Title: Uncharacterized protein (ASMTL), Gallus gallus [E1BY36]

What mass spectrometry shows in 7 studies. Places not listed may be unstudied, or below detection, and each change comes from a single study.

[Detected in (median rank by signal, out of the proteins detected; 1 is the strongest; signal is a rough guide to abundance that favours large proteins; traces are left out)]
• liver — #1100 of 3300 (2 studies, 700 to 1500)
• DT40 cells — #2200 of 5100 (2 studies, 2000 to 2400)
• brain — #3100 of 6300 (1 study)
• chondrogenic micromass culture — #3100 of 5900 (1 study)
• midbrain — #3100 of 5800 (1 study)

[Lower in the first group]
• day 15 vs day 1 of chondrogenic culture — chondrogenic micromass cultures from chicken embryonic limb bud chondroprogenitor cells — 2.7x (n=3)
• day 6 vs day 1 of chondrogenic culture — chondrogenic micromass cultures from chicken embryonic limb bud chondroprogenitor cells — 2.6x (n=3)